**Stard4 – StAR-related lipid transfer protein 4 in Rattus norvegicus**

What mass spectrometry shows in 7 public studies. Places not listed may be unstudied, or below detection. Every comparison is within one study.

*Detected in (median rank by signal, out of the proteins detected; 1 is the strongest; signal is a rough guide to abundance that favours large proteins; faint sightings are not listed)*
  INS-1E cells	#3600 of 10000 (1 study)
  cultured neuronal cells	#3000 of 6300 (1 study)
  liver	#2800 of 4600 (3 studies, 2800 to 4700)

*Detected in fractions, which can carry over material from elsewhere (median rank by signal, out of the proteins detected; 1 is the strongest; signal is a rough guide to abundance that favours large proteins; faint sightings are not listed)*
  INS-1E cells, cytoplasm	#1900 of 6800 (1 study)

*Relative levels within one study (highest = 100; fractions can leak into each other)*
  fractions of INS-1E cells: cytoplasm 100, whole 37, nucleus 8

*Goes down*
  thapsigargin 200 nM (16 h) vs untreated — rat INS-1E insulinoma cells — 2.1-fold (n=2)
  thapsigargin 200 nM (24 h) vs untreated — rat INS-1E insulinoma cells — 2.4-fold (n=2)
  iE-DAP (24 h) vs untreated — rat alveolar macrophage NR8383 cells — 1.5-fold (n=4)

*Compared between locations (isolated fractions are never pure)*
  cytoplasm vs total lysate — Rattus norvegicus INS-1E cells — 1.8-fold higher (n=3)
  membrane fraction vs total lysate — Rattus norvegicus INS-1E cells — quantified only in total (n=3)
  nucleus vs total lysate — Rattus norvegicus INS-1E cells — 4.9-fold lower (n=3)